# Bacteroides thetaiotaomicron BT_0600 – Nucleotide sugar epimerase [Q8AA65]

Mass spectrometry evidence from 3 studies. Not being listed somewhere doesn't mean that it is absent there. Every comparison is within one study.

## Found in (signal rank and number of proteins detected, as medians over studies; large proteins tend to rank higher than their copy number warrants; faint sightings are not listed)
* cultured cells	no. 1300 of 2000 (1 study)

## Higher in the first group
* rokA deletion in ppGpp0 background vs ppGpp0 alone, in whole cells of Bacteroides thetaiotaomicron VPI-5482: 1.7x (n=6)

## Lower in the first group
* bamH deletion vs wild type, in total membrane fraction of Bacteroides thetaiotaomicron VPI-5482 cultured anaerobically in rich medium: 2.7x (n=3)